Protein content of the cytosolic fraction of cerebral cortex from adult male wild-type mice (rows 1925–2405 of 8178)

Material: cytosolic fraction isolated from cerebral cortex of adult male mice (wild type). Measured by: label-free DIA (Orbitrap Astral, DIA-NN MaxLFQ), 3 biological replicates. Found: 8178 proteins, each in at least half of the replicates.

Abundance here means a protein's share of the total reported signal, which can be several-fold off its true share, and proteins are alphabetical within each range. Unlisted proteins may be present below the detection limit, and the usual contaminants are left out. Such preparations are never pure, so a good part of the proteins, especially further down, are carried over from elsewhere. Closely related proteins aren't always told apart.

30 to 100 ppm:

| Gene | Annotated in |
| --- | --- |
| Aamdc | cytoplasm |
| Aamp |  |
| Aarsd1 | cytoplasm |
| Abcf1 | cytoplasm and nucleus |
| Abhd10 | mitochondrion |
| Abhd4 |  |
| Acaa2 | mitochondrion |
| Acbd3 | Golgi and mitochondrion |
| Acot11 | mitochondrion and cytoplasm |
| Acss2 | cytoplasm and cytosol |
| Acy1 | cytoplasm |
| Ado |  |
| Afm | secreted |
| Agl |  |
| Agpat1 | endoplasmic reticulum |
| Agpat3 | endoplasmic reticulum and nucleus |
| Ahcyl2 | cytoplasm and microsome |
| Ahi1 | cytoplasm and cytoskeleton |
| Aip | cytoplasm |
| Ak4 | mitochondrion |
| Aldoart2 |  |
| Alg2 | endoplasmic reticulum |
| Alyref | nucleus and cytoplasm |
| Amer2 | cell membrane |
| Ank3 | cytoplasm and cytoskeleton |
| Ankmy2 | cell projection and cilium |
| Ankrd28 | nucleus and nucleoplasm |
| Anxa2 | secreted and extracellular space |
| Ap1s1 | Golgi and cytoplasmic vesicle membrane |
| Ap3s1 | Golgi and cytoplasmic vesicle membrane |
| Apeh | cytoplasm |
| Api5 | nucleus and cytoplasm |
| Aplp2 | cell membrane and nucleus |
| Aprt | cytoplasm |
| Arf2 | Golgi |
| Arfgef3 | cytoplasmic vesicle and secretory vesicle |
| Arhgap32 | postsynaptic density and cell projection |
| Arhgap44 | cell projection and dendritic spine |
| Arhgef12 | cytoplasm and membrane |
| Arhgef4 | cytoplasm |
| Arih1 | cytoplasm and nucleus |
| Arih2 | nucleus and cytoplasm |
| Armc8 | nucleus and cytoplasm |
| Arpin | cell projection and lamellipodium |
| Arsb | lysosome and cell surface |
| Asah1 | lysosome and secreted |
| Asb6 | cytoplasm |
| Atg7 | cytoplasm and preautophagosomal structure |
| Atp2c1 | Golgi |
| Atp5f1e | mitochondrion |
| Atp5mk | mitochondrion |
| Atp6v1g1 | apical cell membrane |
| Atpaf1 | mitochondrion |
| Auh | mitochondrion |
| Babam2 | cytoplasm and nucleus |
| Bax | mitochondrion and cytoplasm |
| Bcap31 | endoplasmic reticulum |
| Bcas3 | nucleus and cytoplasm |
| Bola1 | mitochondrion |
| Brcc3 | nucleus and cytoplasm |
| Brsk1 | cytoplasm and nucleus |
| Bsn | cytoplasm and presynaptic active zone |
| Btbd8 | cell projection and axon |
| Btf3 | cytoplasm and nucleus |
| C2cd2l | endoplasmic reticulum and cell membrane |
| Cacnb2 | cell membrane and sarcolemma |
| Calu | endoplasmic reticulum and Golgi |
| Camsap1 | cytoplasm and cytoskeleton |
| Carm1 | nucleus and cytoplasm |
| Cask | nucleus and cytoplasm |
| Caskin1 | cytoplasm |
| Cbl | cytoplasm and cell membrane |
| Cbln1 | secreted and postsynaptic cell membrane |
| Ccny | cell membrane |
| Cdc34 | cytoplasm and nucleus |
| Cdc42bpa | cytoplasm and cell projection |
| Cdk14 | cell membrane and cytoplasm |
| Cdk5r1 | cell membrane and cell projection |
| Celf4 | nucleus and cytoplasm |
| Cep170 | cytoplasm and cytoskeleton |
| Cert1 | cytoplasm and Golgi |
| Ces1c | endoplasmic reticulum |
| Chmp1b1 | cytoplasm and cytosol |
| Chmp7 | cytoplasm and nucleus |
| Clpp | mitochondrion |
| Clptm1l | endoplasmic reticulum |
| Clybl | mitochondrion |
| Cmbl | cytoplasm and cytosol |
| Cmpk2 | mitochondrion |
| Cmtr1 | nucleus |
| Cnn3 |  |
| Cnot1 | cytoplasm and p-body |
| Cnr1 | cell membrane and mitochondrion |
| Cntn2 | cell membrane |
| Cntnap2 | membrane and cell projection |
| Coasy | cytoplasm and mitochondrion |
| Cog2 | Golgi |
| Cope | cytoplasm and Golgi |
| Cops7b | cytoplasm and nucleus |
| Cp | secreted |
| Cpeb2 | cytoplasm |
| Cplx1 | cytoplasm and cytosol |
| Csnk1d | cytoplasm and nucleus |
| Csnk1g2 | cytoplasm and cell cortex |
| Cul4a |  |
| Cuta |  |
| Cyb5r1 | membrane |
| Cyb5r3 | endoplasmic reticulum and mitochondrion |
| Cyfip1 | cytoplasm and perinuclear region |
| Cyp46a1 | endoplasmic reticulum and microsome membrane |
| Dcaf6 | nucleus |
| Dctn4 | cytoplasm and cytoskeleton |
| Dctn5 | cytoplasm and cytoskeleton |
| Dctn6 | cytoplasm and cytoskeleton |
| Ddc |  |
| Ddost | endoplasmic reticulum |
| Dennd5b | membrane |
| Denr | cytoplasm |
| Depdc5 | lysosome and cytoplasm |
| Deptor | lysosome |
| Dgke | membrane and cytoplasm |
| Dgkh | cytoplasm and cell membrane |
| Dhx30 | cytoplasm and mitochondrion |
| Dhx36 | nucleus and cytoplasm |
| Dip2a | cell membrane and mitochondrion |
| Dis3 | cytoplasm and nucleus |
| Dlgap1 | cell membrane and postsynaptic density |
| Dlgap2 | cell membrane and postsynaptic density |
| Dlgap3 | cell membrane and postsynaptic density |
| Dlgap4 | membrane |
| Dmd | cell membrane and sarcolemma |
| Dnaja4 | membrane |
| Dock3 | cytoplasm |
| Dock9 | endomembrane system |
| Drap1 | nucleus |
| Dynlrb1 | cytoplasm and cytoskeleton |
| Efr3b | cell membrane and cytoplasm |
| Eif1b |  |
| Eif2b1 | cytoplasm and cytosol |
| Eif2b3 |  |
| Eif2b4 | cytoplasm and cytosol |
| Eif4a3 | nucleus and cytoplasm |
| Eif4g2 |  |
| Elavl1 | cytoplasm and nucleus |
| Eloa | nucleus |
| Elp1 | cytoplasm and nucleus |
| Eml2 | cytoplasm and cytoskeleton |
| Endod1 | secreted |
| Epha4 | cell membrane and cell projection |
| Ephx1 | microsome membrane and endoplasmic reticulum |
| Erc2 | cytoplasm and synapse |
| Ergic1 | endoplasmic reticulum and Golgi |
| Erp44 | endoplasmic reticulum |
| Faah | endoplasmic reticulum and Golgi |
| Fah |  |
| Fam120c |  |
| Fam151b |  |
| Fbl | nucleus and nucleolus |
| Fbxo3 | nucleus |
| Fcho2 | membrane and clathrin-coated pit |
| Fermt2 | cytoplasm and cell cortex |
| Fgg | secreted |
| Fhip1b |  |
| Fhip2b |  |
| Fhl2 | cytoplasm and nucleus |
| Fmn2 | cytoplasm and cytoskeleton |
| Fmnl1 | cytoplasm and cell membrane |
| Fmr1 | cytoplasm and cytoplasmic ribonucleoprotein granule |
| Fnta |  |
| G3bp1 | cytoplasm and cytosol |
| Gabrb1 | postsynaptic cell membrane and cell membrane |
| Galk2 |  |
| Gapvd1 | membrane and endosome |
| Gatd1 | secreted and early endosome |
| Gba2 | endoplasmic reticulum and Golgi |
| Gbp9 |  |
| Gc | secreted |
| Gclm |  |
| Gdap1 | mitochondrion and cytoplasm |
| Gemin5 | nucleus and nucleoplasm |
| Get4 | cytoplasm and cytosol |
| Gga1 | Golgi and endosome membrane |
| Ggps1 | cytoplasm and perinuclear region |
| Glcci1 |  |
| Gmppa | cytoplasm |
| Gmppb | cytoplasm |
| Gnal | cell membrane |
| Gng3 | cell membrane |
| Gng7 | cell membrane |
| Gns | lysosome |
| Golga3 | cytoplasm and Golgi |
| Gpld1 | secreted |
| Gprasp1 | cytoplasm |
| Gpsm1 | cytoplasm and cytosol |
| Gria3 | cell membrane and postsynaptic cell membrane |
| Grin2b | cell membrane and postsynaptic cell membrane |
| Gtpbp1 | cytoplasm |
| H2ac15 | nucleus and chromosome |
| H2az1/H2az2 | nucleus and chromosome |
| Hace1 | Golgi and cytoplasm |
| Hadhb | mitochondrion and endoplasmic reticulum |
| Hdac6 | cytoplasm and cytoskeleton |
| Heatr5b | cytoplasm and perinuclear region |
| Hecw2 | cytoplasm and cytoskeleton |
| Herc4 | cytoplasm and cytosol |
| Hexa | lysosome |
| Hibadh | mitochondrion |
| Hibch | mitochondrion |
| Hid1 | cytoplasm and Golgi |
| Hip1r | cytoplasm and perinuclear region |
| Hmbs | cytoplasm and cytosol |
| Hmox2 | microsome membrane and endoplasmic reticulum |
| Hnrnpc | nucleus |
| Hnrnpdl | nucleus and cytoplasm |
| Hnrnpm | nucleus |
| Hpcal1 | membrane |
| Hsd17b10 | mitochondrion |
| Hsd17b12 | endoplasmic reticulum |
| Hspb1 | cytoplasm and nucleus |
| Hspe1 | mitochondrion |
| Idh2 | mitochondrion |
| Igbp1 | cytoplasm |
| Ilkap | cytoplasm |
| Impdh2 | cytoplasm and nucleus |
| Iqsec2 | cytoplasm |
| Isoc1 |  |
| Itm2c | lysosome and cell membrane |
| Ivd | mitochondrion |
| Jak1 | endomembrane system |
| Kalrn | cytoplasm and cytoskeleton |
| Katnb1 | cytoplasm and cytoskeleton |
| Kcna1 | cell membrane and cell projection |
| Kcna4 | cell membrane and cell projection |
| Kcnip2 | cell membrane |
| Kif13b |  |
| Kifap3 |  |
| Lactb2 | mitochondrion |
| Letm1 | mitochondrion |
| Lhpp | cytoplasm and nucleus |
| Lingo1 | cell membrane |
| Lnpep | cell membrane and endomembrane system |
| Lsm8 | nucleus |
| Luc7l2 | nucleus and nucleoplasm |
| Macf1 |  |
| Maco1 | rough endoplasmic reticulum membrane and nucleus |
| Man2c1 | cytoplasm |
| Map1s | nucleus and cytoplasm |
| Map2k6 | nucleus and cytoplasm |
| Map3k5 | cytoplasm and endoplasmic reticulum |
| Map4k4 | cytoplasm |
| Map7 | cytoplasm and perinuclear region |
| Mapk9 | cytoplasm and nucleus |
| Mark1 | cell membrane and cytoplasm |
| Mblac2 | endoplasmic reticulum and cell membrane |
| Mbnl2 | nucleus and cytoplasm |
| Mef2d | nucleus |
| Mepce | nucleus |
| Mien1 | cytoplasm and cytosol |
| Mpc1 | mitochondrion |
| Mpp1 | cell membrane and cell projection |
| Mras | cell membrane |
| Msn | cell membrane and cytoplasm |
| Msra | mitochondrion and cytoplasm |
| Mtch1 | mitochondrion |
| Mtdh | endoplasmic reticulum and nucleus |
| Mtmr1 | cell membrane and cytoplasm |
| Mtmr12 | cytoplasm and sarcoplasmic reticulum |
| Mtmr9 | cytoplasm and cell projection |
| Mtx2 | mitochondrion |
| Mtx3 |  |
| Mug1 | secreted |
| Mvp | cytoplasm and nucleus |
| Mybbp1a | nucleus and nucleolus |
| Mycbp2 | nucleus and cell projection |
| Mydgf | secreted and endoplasmic reticulum |
| Myef2 | nucleus |
| Myg1 | nucleus and nucleoplasm |
| Naa10 | cytoplasm and nucleus |
| Naa25 | cytoplasm |
| Naa50 | cytoplasm and nucleus |
| Nasp | cytoplasm and nucleus |
| Ndufb11 | mitochondrion |
| Ndufb3 | mitochondrion |
| Ndufb5 | mitochondrion |
| Ndufb8 | mitochondrion |
| Ndufc2 | mitochondrion |
| Ndufs7 | mitochondrion |
| Ndufv2 | mitochondrion |
| Nebl |  |
| Necab2 | cytoplasm and cell projection |
| Nf1 | nucleus and nucleolus |
| Ngly1 | cytoplasm |
| Nit1 | mitochondrion and cytoplasm |
| Nit2 | cytoplasm |
| Nmral1 | cytoplasm and perinuclear region |
| Nqo2 | cytoplasm |
| Nrbp1 | cytoplasm and cell cortex |
| Nrbp2 | cytoplasm |
| Nrdc | mitochondrion and cell projection |
| Nt5c2 | cytoplasm and cytosol |
| Nt5dc3 |  |
| Ntrk2 | cell membrane and endosome membrane |
| Nudt10/Nudt11 | cytoplasm |
| Nudt21 | nucleus and cytoplasm |
| Numbl | cytoplasm |
| Oat | mitochondrion |
| Ogfod1 | cytoplasm and nucleus |
| Ogfr | cytoplasm and nucleus |
| Paip1 | cytoplasm |
| Pak3 | cytoplasm |
| Pcbp3 | cytoplasm |
| Pcx |  |
| Pcyox1 | lysosome |
| Pcyox1l | secreted |
| Pdcd10 | cytoplasm and Golgi |
| Pdcl3 | cytoplasm and perinuclear region |
| Pde6d | cytoplasm and cytosol |
| Pdhx | mitochondrion |
| Pdlim1 | cytoplasm and cytoskeleton |
| Pdpk1 | cytoplasm and nucleus |
| Pdxdc1 |  |
| Pex1 | cytoplasm and cytosol |
| Pfdn5 | nucleus |
| Pgm2 | cytoplasm and cytosol |
| Pick1 | cytoplasm and perinuclear region |
| Pitpnb | Golgi and endoplasmic reticulum |
| Plaa | nucleus and cytoplasm |
| Plin3 | lipid droplet and endosome membrane |
| Plrg1 | nucleus |
| Plxdc2 | membrane |
| Plxna4 | cell membrane |
| Pmpca | mitochondrion |
| Pnma8b |  |
| Polr2h | nucleus and nucleolus |
| Por | endoplasmic reticulum |
| Ppih | nucleus and cytoplasm |
| Ppip5k1 | cytoplasm and cytosol |
| Ppm1b | cytoplasm and cytosol |
| Ppm1l | membrane |
| Ppp1r11 |  |
| Ppp1r13b | cytoplasm and nucleus |
| Ppp1r9a |  |
| Ppp2r5b | cytoplasm |
| Ppt1 | lysosome and secreted |
| Praf2 | endosome membrane |
| Prrt1 | cell membrane and synapse |
| Psmf1 | cytoplasm and endoplasmic reticulum |
| Ptgfrn | endoplasmic reticulum and Golgi |
| Pts |  |
| Puf60 | nucleus |
| Purg | nucleus |
| Pygl | cytoplasm and cytosol |
| Qars1 | cytoplasm and cytosol |
| Rab11fip5 | cytoplasm and recycling endosome membrane |
| Rab8a | cell membrane and Golgi |
| Ralgapa1 | cytoplasm and nucleus |
| Ranbp2 | nucleus and nuclear pore complex |
| Rasal2 |  |
| Rasgrf1 |  |
| Rbbp7 | nucleus |
| Rbp1 | cytoplasm and lipid droplet |
| Rdx | cell membrane and cytoplasm |
| Reps1 | membrane and clathrin-coated pit |
| Rer1 | Golgi |
| Rgs14 | nucleus and pml body |
| Ric8a | cytoplasm and cell cortex |
| Rilpl1 | cytoplasm and cytosol |
| Rims1 | cell membrane and synapse |
| Rpl22l1 |  |
| Rpl37 | cytoplasm |
| Rprd1a | nucleus |
| Rps6ka2 | nucleus and cytoplasm |
| RtcA | nucleus and nucleoplasm |
| Ruvbl1 | nucleus and nucleoplasm |
| Ruvbl2 | nucleus and nucleoplasm |
| Safb | nucleus |
| Sart3 | nucleus and nucleoplasm |
| Sbf1 | cytoplasm and perinuclear region |
| Scai | membrane and nucleus |
| Scamp3 | membrane |
| Scly | cytoplasm and cytosol |
| Scn2a | cell membrane |
| Scn2b | cell membrane and cell projection |
| Sdcbp | cell junction and focal adhesion |
| Serpini1 | secreted and cytoplasmic vesicle |
| Setd3 | cytoplasm and nucleus |
| Sez6l | cell membrane and endoplasmic reticulum |
| Sez6l2 | cell membrane and endoplasmic reticulum |
| Sf1 | nucleus |
| Sf3a1 | nucleus |
| Sf3b3 | nucleus |
| Sh3gl1 | cytoplasm and early endosome membrane |
| Shank2 | apical cell membrane and cytoplasm |
| Sik3 | cytoplasm |
| Sipa1l1 | cytoplasm and cytoskeleton |
| Skic2 | nucleus and cytoplasm |
| Skic8 | nucleus and cytoplasm |
| Slc38a3 | cell membrane and basolateral cell membrane |
| Slc6a7 | synaptic cell membrane |
| Slc7a5 | apical cell membrane and cell membrane |
| Slitrk4 | membrane and cell membrane |
| Smap |  |
| Snrnp200 | nucleus |
| Snrpa | nucleus |
| Snrpd2 | cytoplasm and cytosol |
| Snx4 | early endosome and early endosome membrane |
| Snx5 | endosome and early endosome |
| Snx6 | early endosome membrane and cytoplasmic vesicle |
| Sorl1 | Golgi and endosome membrane |
| Spata13 | cytoplasm and cell projection |
| Srp14 | cytoplasm |
| Srrt | nucleus and nucleoplasm |
| Srsf6 | nucleus |
| Ssu72 | nucleus and cytoplasm |
| Stk25 | cytoplasm and Golgi |
| Strn4 | cytoplasm and membrane |
| Stub1 | cytoplasm and nucleus |
| Stxbp5 | cytoplasm and cell membrane |
| Supt5h | nucleus |
| Syne1 | nucleus and cytoplasm |
| Synrg | cytoplasm and cytosol |
| Syt2 | cytoplasmic vesicle and secretory vesicle |
| Syt7 | cell membrane and presynaptic cell membrane |
| Tanc2 | cell projection and dendritic spine |
| Tbc1d17 | cytoplasmic vesicle and autophagosome |
| Tbc1d22b |  |
| Tbce | cytoplasm and cytoskeleton |
| Tbck | cytoplasm and cytoskeleton |
| Tcea1 | nucleus |
| Tial1 | nucleus and cytoplasm |
| Tigar | cytoplasm and nucleus |
| Tmed9 | endoplasmic reticulum and Golgi |
| Tmem30a | membrane and cell membrane |
| Tmx3 | endoplasmic reticulum |
| Tpp1 | lysosome and melanosome |
| Tppp3 | cytoplasm and cytoskeleton |
| Trappc1 | Golgi and endoplasmic reticulum |
| Trappc5 | Golgi and endoplasmic reticulum |
| Trappc9 | Golgi and endoplasmic reticulum |
| Tsg101 | cytoplasm and early endosome membrane |
| Tst | mitochondrion |
| Ttc38 |  |
| Ttl |  |
| Ttll12 | cytoplasm and midbody |
| Tubgcp3 | cytoplasm and cytoskeleton |
| Txndc5 | endoplasmic reticulum |
| Uap1l1 |  |
| Ube2d1 | cytoplasm |
| Ube2e3 | nucleus and cytoplasm |
| Ube2f |  |
| Ube2q1 | nucleus and cell projection |
| Ube2z | cytoplasm and nucleus |
| Ube3c |  |
| Ubfd1 |  |
| Ubl4a | cytoplasm and cytosol |
| Uckl1 | cytoplasm and nucleus |
| Ufd1 | nucleus and cytoplasm |
| Umps |  |
| Unc13a | cytoplasm and cell membrane |
| Upf2 | cytoplasm and perinuclear region |
| Usp10 | cytoplasm and nucleus |
| Vps13a | mitochondrion and endoplasmic reticulum |
| Vps13d |  |
| Vps28 | cell membrane and late endosome membrane |
| Vps33a | cytoplasmic vesicle and late endosome membrane |
| Vps36 | cytoplasm and endosome |
| Vps39 | cytoplasm and lysosome |
| Vps4a | late endosome membrane and midbody |
| Vps4b | late endosome membrane |
| Vps50 | recycling endosome and membrane |
| Vps52 | Golgi and endosome membrane |
| Wasf3 | cytoplasm and cytoskeleton |
| Wdr12 | nucleus and nucleolus |
| Wdr77 | nucleus and cytoplasm |
| Wipi2 | preautophagosomal structure membrane |
| Xpo5 | nucleus and cytoplasm |
| Ythdc1 | nucleus |
| Ythdf2 | cytoplasm and cytosol |
| Zc3h6 |  |
| Znfx1 | mitochondrion and cytoplasm |
| Zranb2 | nucleus |